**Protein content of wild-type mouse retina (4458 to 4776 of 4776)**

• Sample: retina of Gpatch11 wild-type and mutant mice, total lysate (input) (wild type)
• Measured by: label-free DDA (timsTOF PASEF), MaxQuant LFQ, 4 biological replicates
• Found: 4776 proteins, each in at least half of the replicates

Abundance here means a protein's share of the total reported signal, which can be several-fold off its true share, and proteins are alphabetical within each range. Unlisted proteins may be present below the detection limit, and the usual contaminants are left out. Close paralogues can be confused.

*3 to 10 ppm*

| gene | protein |
| --- | --- |
| 2310061I04Rik | 2310061I04Rik protein |
| 4933434E20Rik | Protein C1orf43 homolog |
| Aagab | Alpha- and gamma-adaptin-binding protein p34 |
| Abraxas1 | BRCA1-A complex subunit Abraxas 1 |
| Acad11 | Acyl-CoA dehydrogenase family member 11 |
| Actn2 | Alpha-actinin-2 |
| Adap1 | ArfGAP with dual PH domains 1 |
| Adgrb1 | Adhesion G protein-coupled receptor B1 |
| Afg1l | AFG1-like ATPase |
| Akap5 | A-kinase anchor protein 5 |
| Aldh16a1 | Aldehyde dehydrogenase family 16 member A1 |
| Alg5 | Dolichyl-phosphate beta-glucosyltransferase |
| Ampd3 | AMP deaminase 3 |
| Amy1/Amy2a5 | Alpha-amylase 1 |
| Angel2 | Protein angel homolog 2 |
| Ap3b1 | AP-3 complex subunit beta-1 |
| Arhgef10l | Rho guanine nucleotide exchange factor 10-like protein |
| Arhgef26 | Rho guanine nucleotide exchange factor 26 |
| Astn1 | Astrotactin-1 |
| Atp5pf | ATP synthase peripheral stalk subunit F6, mitochondrial |
| Atrn | Attractin |
| B3galt6 | Beta-1,3-galactosyltransferase 6 |
| Bcar1 | Breast cancer anti-estrogen resistance protein 1 |
| Brsk1 | Serine/threonine-protein kinase BRSK1 |
| Bsdc1 | BSD domain-containing protein 1 |
| Bud13 | BUD13 homolog |
| Bud23 | 18S rRNA (guanine-N(7))-methyltransferase |
| Bysl | Bystin |
| Capg | Macrophage-capping protein |
| Cartpt | Cocaine- and amphetamine-regulated transcript protein |
| Casc3 | Protein CASC3 |
| Casp6 | Caspase-6 |
| Cbarp | Voltage-dependent calcium channel beta subunit-associated regulatory protein |
| Celf6 | CUGBP Elav-like family member 6 |
| Cep170b | Centrosomal protein of 170 kDa protein B |
| Chm | Rab proteins geranylgeranyltransferase component A 1 |
| Chmp7 | Charged multivesicular body protein 7 |
| Clptm1l | Lipid scramblase CLPTM1L |
| Cnnm4 | Metal transporter CNNM4 |
| Cog1 | Conserved oligomeric Golgi complex subunit 1 |
| Cog6 | Conserved oligomeric Golgi complex subunit 6 |
| Cog8 | Conserved oligomeric Golgi complex subunit 8 |
| Cpne4 | Copine-4 |
| Crat | Carnitine O-acetyltransferase |
| Crb1 | Protein crumbs homolog 1 |
| Cryba1 | Beta-A3/A1 crystallin protein |
| Crybb2 | Beta-crystallin B2 |
| Crygc | Gamma-crystallin C |
| Cryge/Crygf | Gamma-crystallin E |
| Ctu2 | Cytoplasmic tRNA 2-thiolation protein 2 |
| Ddx19b | RNA helicase |
| Ddx20 | Probable ATP-dependent RNA helicase DDX20 |
| Dffb | DNA fragmentation factor subunit beta |
| Dtx3 | Probable E3 ubiquitin-protein ligase DTX3 |
| Dut | Deoxyuridine 5'-triphosphate nucleotidohydrolase |
| Dync2i2 | Cytoplasmic dynein 2 intermediate chain 2 |
| Efnb2 | Ephrin-B2 |
| Efr3b | Protein EFR3 homolog B |
| Ep400 | E1A-binding protein p400 |
| Erbin | Erbin |
| Ermn | Ermin |
| Esf1 | ESF1 homolog |
| Exosc3 | Exosome complex component RRP40 |
| Fam210a | Protein FAM210A |
| Fbxl18 | Uncharacterized protein |
| Fbxw11/Btrc | F-box/WD repeat-containing protein 11 |
| Fgf1 | Fibroblast growth factor 1 |
| Fnbp4 | Formin-binding protein 4 |
| Fundc1 | FUN14 domain-containing protein 1 |
| Gadd45gip1 | Large ribosomal subunit protein mL64 |
| Gatb | Glutamyl-tRNA(Gln) amidotransferase subunit B, mitochondrial |
| Gcdh | Glutaryl-CoA dehydrogenase, mitochondrial |
| Gcfc2 | Intron Large complex component GCFC2 |
| Gfra2 | GDNF family receptor alpha-2 |
| Gng12 | Guanine nucleotide-binding protein G(I)/G(S)/G(O) subunit gamma-12 |
| Gng5 | Guanine nucleotide-binding protein G(I)/G(S)/G(O) subunit gamma-5 |
| Golga1 | Golgin subfamily A member 1 |
| Golm2 | Protein GOLM2 |
| Gpsm2 | G-protein-signaling modulator 2 |
| Gria1 | Glutamate receptor 1 |
| Gsdme | Gasdermin-E |
| Hebp1 | Heme-binding protein 1 |
| Hexb | Beta-hexosaminidase subunit beta |
| Hspb1 | Heat shock protein beta-1 |
| Ift122 | Intraflagellar transport protein 122 homolog |
| Ift74 | Intraflagellar transport protein 74 homolog |
| Igf2bp2 | Insulin-like growth factor 2 mRNA-binding protein 2 |
| Ints5 | Integrator complex subunit 5 |
| Irf2bp2 | Interferon regulatory factor 2-binding protein 2 |
| Irgq | Immunity-related GTPase family Q protein |
| Jmy | Junction-mediating and -regulatory protein |
| Kcnc1 | Voltage-gated potassium channel KCNC1 |
| Klhdc8b | Kelch domain-containing protein 8B |
| Larp4 | La-related protein 4 |
| Leng8 | Leukocyte receptor cluster member 8 homolog |
| Letm1 | Mitochondrial proton/calcium exchanger protein |
| Lin7b | Protein lin-7 homolog B |
| Lrfn2 | Leucine-rich repeat and fibronectin type-III domain-containing protein 2 |
| Man2b1 | Lysosomal alpha-mannosidase |
| Map9 | Microtubule-associated protein 9 |
| Mcat | Malonyl-CoA-acyl carrier protein transacylase, mitochondrial |
| Med19 | Mediator of RNA polymerase II transcription subunit 19 |
| Med23 | Mediator of RNA polymerase II transcription subunit 23 |
| Mef2a | Myocyte-specific enhancer factor 2A |
| Mgrn1 | E3 ubiquitin-protein ligase MGRN1 |
| Mink1 | Misshapen-like kinase 1 |
| Mios | GATOR2 complex protein MIOS |
| Mphosph8 | M-phase phosphoprotein 8 |
| Mpp7 | MAGUK p55 subfamily member 7 |
| Mrpl45 | Large ribosomal subunit protein mL45 |
| Mrps9 | Small ribosomal subunit protein uS9m |
| Mtif2 | Translation initiation factor IF-2, mitochondrial |
| Mtus2 | Microtubule-associated tumor suppressor candidate 2 homolog |
| Myh1 | Myosin-1 |
| Myh15 | Myosin, heavy chain 15 |
| Myl6b | Myosin light chain 6B |
| Nbas | Nbas protein |
| Nckipsd | NCK-interacting protein with SH3 domain |
| Ncor1 | Nuclear receptor corepressor 1 |
| Ncor2 | Nuclear receptor corepressor 2 |
| Nifk | MKI67 FHA domain-interacting nucleolar phosphoprotein |
| Nipa1 | Magnesium transporter NIPA1 |
| Nol3 | Nucleolar protein 3 |
| Nr3c1 | Glucocorticoid receptor |
| Nsmce4a | Non-structural maintenance of chromosomes element 4 |
| Nt5c3b | 7-methylguanosine phosphate-specific 5'-nucleotidase |
| Ntng2 | Netrin-G2 |
| Numbl | Numb-like protein |
| Nup188 | Nucleoporin NUP188 |
| Otud4 | OTU domain-containing protein 4 |
| Pank2 | Pantothenate kinase 2, mitochondrial |
| Parva | Alpha-parvin |
| Pawr | PRKC apoptosis WT1 regulator protein |
| Pcdh10 | OL-protocadherin |
| Pcdh9 | Protocadherin 9 |
| Pcnx3 | Pecanex-like protein 3 |
| Pelo | Protein pelota homolog |
| Pgam2 | Phosphoglycerate mutase 2 |
| Phf1 | PHD finger protein 1 |
| Pi4kb | Phosphatidylinositol 4-kinase beta |
| Pick1 | PRKCA-binding protein |
| Pip5k1a | Phosphatidylinositol 4-phosphate 5-kinase type-1 alpha |
| Pisd | Phosphatidylserine decarboxylase proenzyme, mitochondrial |
| Pitpnm2 | Membrane-associated phosphatidylinositol transfer protein 2 |
| Pla2g15 | Lysosomal phospholipase A and acyltransferase |
| Pno1 | RNA-binding protein PNO1 |
| Poc5 | Centrosomal protein POC5 |
| Poglut1 | Protein O-glucosyltransferase 1 |
| Polr2j | DNA-directed RNA polymerase II subunit RPB11 |
| Ppp1r12c | Protein phosphatase 1 regulatory subunit 12C |
| Ppp1r17 | Protein phosphatase 1 regulatory subunit 17 |
| Ppp1r37 | Protein phosphatase 1 regulatory subunit 37 |
| Ppp2r5b | Serine/threonine-protein phosphatase 2A 56 kDa regulatory subunit beta isoform |
| Prrt2 | Proline-rich transmembrane protein 2 |
| Psd | PH and SEC7 domain-containing protein 1 |
| Ptgds | Prostaglandin-H2 D-isomerase |
| Ptprs | Receptor-type tyrosine-protein phosphatase S |
| Pus7 | Pseudouridylate synthase 7 homolog |
| Pwp1 | Periodic tryptophan protein 1 homolog |
| Rab11fip2 | Rab11 family-interacting protein 2 |
| Ralgapb | Ral GTPase-activating protein subunit beta |
| Ranbp6 | Ran-binding protein 6 |
| Rapgef2 | Rap guanine nucleotide exchange factor 2 |
| Rb1cc1 | RB1-inducible coiled-coil protein 1 |
| Rbm15b | Putative RNA-binding protein 15B |
| Rbm19 | Probable RNA-binding protein 19 |
| Rbm45 | RNA-binding protein 45 |
| Rbpj | Recombining binding protein suppressor of hairless |
| Rela | Transcription factor p65 |
| Rfc5 | Replication factor C subunit 5 |
| Rgs10 | Regulator of G-protein signaling 10 |
| Rgs11 | Regulator of G-protein signaling 11 |
| Rictor | Rapamycin-insensitive companion of mTOR |
| Rmc1 | Regulator of MON1-CCZ1 complex |
| Rora | Nuclear receptor ROR-alpha |
| Rpp38 | Ribonuclease P protein subunit p38 |
| Rrm1 | Ribonucleoside-diphosphate reductase large subunit |
| Rrp12 | RRP12-like protein |
| Samd14 | Sterile alpha motif domain-containing protein 14 |
| Sars2 | Serine--tRNA ligase, mitochondrial |
| Scaper | S phase cyclin A-associated protein in the ER |
| Scyl1 | N-terminal kinase-like protein |
| Sdf4 | 45 kDa calcium-binding protein |
| Selenom | Selenoprotein M |
| Selenos | Selenoprotein S |
| Sema7a | Semaphorin-7A |
| Sestd1 | SEC14 domain and spectrin repeat-containing protein 1 |
| Sh3pxd2b | SH3 and PX domain-containing protein 2B |
| Slc1a1 | Excitatory amino acid transporter 3 |
| Slc20a2 | Sodium-dependent phosphate transporter 2 |
| Slc25a40 | Mitochondrial glutathione transporter SLC25A40 |
| Slc33a1 | Acetyl-coenzyme A transporter 1 |
| Slc35a1 | CMP-sialic acid transporter |
| Slc39a6 | Zinc transporter ZIP6 |
| Smarcad1 | SWI/SNF-related matrix-associated actin-dependent regulator of chromatin subfamily A containing DEAD/H box 1 |
| Smarcc1 | SWI/SNF complex subunit SMARCC1 |
| Smg9 | Nonsense-mediated mRNA decay factor SMG9 |
| Snap29 | Synaptosomal-associated protein 29 |
| Stac2/Stac | SH3 and cysteine-rich domain-containing protein 2 |
| Stk4/Stk3 | Serine/threonine-protein kinase 4 |
| Stx18 | Syntaxin-18 |
| Sun2 | SUN domain-containing protein 2 |
| Taf1 | Transcription initiation factor TFIID subunit 1 |
| Tanc1 | Protein TANC1 |
| Tcf25 | Ribosome quality control complex subunit TCF25 |
| Tchh | Trichohyalin |
| Thnsl2 | Threonine synthase-like 2 |
| Thumpd3 | tRNA (guanine(6)-N(2))-methyltransferase THUMP3 |
| Timmdc1 | Complex I assembly factor TIMMDC1, mitochondrial |
| Tmcc1 | Transmembrane and coiled-coil domains protein 1 |
| Tmed5 | Transmembrane emp24 domain-containing protein 5 |
| Top3b | DNA topoisomerase 3-beta-1 |
| Trim36 | E3 ubiquitin-protein ligase Trim36 |
| Trim67 | Tripartite motif-containing protein 67 |
| Trip10 | Cdc42-interacting protein 4 |
| Trmt1l | tRNA (guanine(27)-N(2))-dimethyltransferase |
| Trmt6 | tRNA (adenine(58)-N(1))-methyltransferase non-catalytic subunit TRM6 |
| Trp53i11 | Tumor protein p53-inducible protein 11 |
| Tsr1 | Pre-rRNA-processing protein TSR1 homolog |
| Ttyh3 | Protein tweety homolog 3 |
| Tubgcp3 | Gamma-tubulin complex component 3 |
| Ubash3b | Ubiquitin-associated and SH3 domain-containing protein B |
| Ube2q1 | Ubiquitin-conjugating enzyme E2 Q1 |
| Unc45a | Protein unc-45 homolog A |
| Vars2 | Valine--tRNA ligase, mitochondrial |
| Vit | Vitrin |
| Vma12 | Vacuolar ATPase assembly protein VMA12 |
| Vps41 | Vacuolar protein sorting-associated protein 41 homolog |
| Wars2 | Tryptophan--tRNA ligase, mitochondrial |
| Washc1 | WASH complex subunit 1 |
| Wdr19 | WD repeat-containing protein 19 |
| Wdr89 | WD repeat-containing protein 89 |
| Wdtc1 | WD and tetratricopeptide repeats protein 1 |
| Wnk1 | Serine/threonine-protein kinase WNK1 |
| Xiap | E3 ubiquitin-protein ligase XIAP |
| Xrn1 | 5'-3' exoribonuclease 1 |
| Zbtb7a | Zinc finger and BTB domain-containing protein 7A |
| Zcchc17 | Zinc finger CCHC domain-containing protein 17 |
| Zdhhc2 | Palmitoyltransferase ZDHHC2 |
| Zer1 | Protein zer-1 homolog |
| Zmynd11 | Zinc finger MYND domain-containing protein 11 |
| Znf281 | Zinc finger protein 281 |
| Znf516 | Zinc finger protein 516 |
| Znf629 | Zinc finger protein 629 |
| Znf865 | Zinc finger protein 865 |
| Znfx1 | NFX1-type zinc finger-containing protein 1 |
| Zng1 | Zinc-regulated GTPase metalloprotein activator 1 |
| Zwint | Outer kinetochore KNL1 complex subunit ZWINT |
| Zyg11b | Protein zyg-11 homolog B |

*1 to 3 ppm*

| gene name | description |
| --- | --- |
| Aif1l | Allograft inflammatory factor 1-like |
| Arg2 | Arginase-2, mitochondrial |
| Atf7ip | Activating transcription factor 7-interacting protein 1 |
| B630019K06Rik | Uncharacterized protein |
| Ccm2 | Cerebral cavernous malformations protein 2 homolog |
| Cdk7 | Cyclin-dependent kinase 7 |
| Cep290 | Centrosomal protein of 290 kDa |
| Cers4 | Ceramide synthase 4 |
| Ckmt2 | Creatine kinase S-type, mitochondrial |
| Col14a1 | Collagen alpha-1(XIV) chain |
| Col6a2 | Collagen alpha-2(VI) chain |
| Cry2/Cry1 | Cryptochrome-2 |
| Cryba4 | Beta-crystallin A4 |
| Crygb | Gamma-crystallin B |
| Crygs | Gamma-crystallin S |
| Dhps | Deoxyhypusine synthase |
| Dnph1 | 5-hydroxymethyl-dUMP N-hydrolase |
| Fgf2 | Fibroblast growth factor 2 |
| Flcn | Folliculin |
| Gnpat | Dihydroxyacetone phosphate acyltransferase |
| Hdac5 | Histone deacetylase 5 |
| Ints12 | Integrator complex subunit 12 |
| Ints2 | Integrator complex subunit 2 |
| Ip6k1 | Inositol hexakisphosphate kinase 1 |
| Magi2 | Membrane-associated guanylate kinase, WW and PDZ domain-containing protein 2 |
| Med24 | Mediator of RNA polymerase II transcription subunit 24 |
| Mtmr2 | Phosphatidylinositol-3,5-bisphosphate 3-phosphatase MTMR2 |
| Mvp | Major vault protein |
| Myh7 | Myosin-7 |
| Nop9 | Nucleolar protein 9 |
| Nxn | Nucleoredoxin |
| P4htm | Transmembrane prolyl 4-hydroxylase |
| Pdzph1 | Uncharacterized protein |
| Pias3 | E3 SUMO-protein ligase PIAS3 |
| Ppp1r13b | Apoptosis-stimulating of p53 protein 1 |
| Prcd | Photoreceptor disk component PRCD |
| Ptgfrn | Prostaglandin F2 receptor negative regulator |
| Ptprn2 | Receptor-type tyrosine-protein phosphatase N2 |
| Rbl2 | Retinoblastoma-like protein 2 |
| Rbsn | Rabenosyn-5 |
| Rims2 | Regulating synaptic membrane exocytosis protein 2 |
| Rtn2 | Reticulon-2 |
| S100a4 | Protein S100-A4 |
| Scly | Selenocysteine lyase |
| Setd2 | Histone-lysine N-methyltransferase SETD2 |
| Slc25a24 | Mitochondrial adenyl nucleotide antiporter SLC25A24 |
| Snx17 | Sorting nexin-17 |
| Sra1 | Steroid receptor RNA activator 1 |
| Stk38 | Serine/threonine-protein kinase 38 |
| Taf8 | Transcription initiation factor TFIID subunit 8 |
| Tenm3 | Teneurin-3 |
| Tfdp1 | Transcription factor Dp-1 |
| Utrn | Utrophin |
| Vldlr | Very low-density lipoprotein receptor |
| Xrcc4 | DNA repair protein XRCC4 |
| Ypel5 | Protein yippee-like 5 |
| Zmym3 | Zinc finger MYM-type protein 3 |
| Znf771 | Zinc finger protein 771 |

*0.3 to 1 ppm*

| gene | protein |
| --- | --- |
| Cxxc1 | CXXC-type zinc finger protein 1 |
| Des | Desmin |
| Gys1 | Glycogen [starch] synthase, muscle |
| Myo5b | Unconventional myosin-Vb |
| Pabir1/Pabir2 | P2R1A-PPP2R2A-interacting phosphatase regulator 1 |
| Slc6a20a/Slc6a20b | Sodium- and chloride-dependent transporter XTRP3A |
| Spred1/Spred2 | Sprouty-related, EVH1 domain-containing protein 1 |
| Ttc3 | E3 ubiquitin-protein ligase TTC3 |

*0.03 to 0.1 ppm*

| gene | description |
| --- | --- |
| Atp2a1 | Sarcoplasmic/endoplasmic reticulum calcium ATPase 1 |
| Myh2 | Myosin-2 |
| Myh4 | Myosin-4 |
| Srl | Sarcalumenin |